Rat liver metabolites at involution day 8 compared with lactation day 10

Livers from female rats eight days after weaning, during regression of the liver that expanded in pregnancy and lactation, are compared with livers from dams nursing on lactation day 10. Polar metabolites were extracted from milled frozen tissue and measured by reversed-phase LC-MS in negative ion mode.

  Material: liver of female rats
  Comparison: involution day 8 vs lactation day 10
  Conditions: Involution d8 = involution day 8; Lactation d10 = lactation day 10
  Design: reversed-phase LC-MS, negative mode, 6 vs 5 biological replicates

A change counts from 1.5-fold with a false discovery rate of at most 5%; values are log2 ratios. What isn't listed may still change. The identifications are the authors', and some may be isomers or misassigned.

Of 38 compounds compared, 1 was higher and 6 lower in “Involution d8” than in “Lactation d10”.

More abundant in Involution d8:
{"molecule": "Phosphoethanolamine", "log2 ratio": "+1.1"}

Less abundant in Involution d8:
{"molecule": "N-Amidinoaspartic acid", "log2 ratio": -1.3}
{"molecule": "Glucose 6-phosphate", "log2 ratio": -0.9}
{"molecule": "6-Phosphogluconolactone", "log2 ratio": -0.8}
{"molecule": "Erythrose 4-phosphate", "log2 ratio": -0.8}
{"molecule": "4-Pyridoxic acid", "log2 ratio": -0.8}
{"molecule": "Succinic acid", "log2 ratio": -0.6}

Glucose 6-phosphate and the pentose phosphate pathway intermediates 6-phosphogluconolactone and erythrose 4-phosphate are all lower eight days into involution than during lactation, when the pathway supplies NADPH for the liver's high lipid synthesis. Phosphoethanolamine is about twice as high.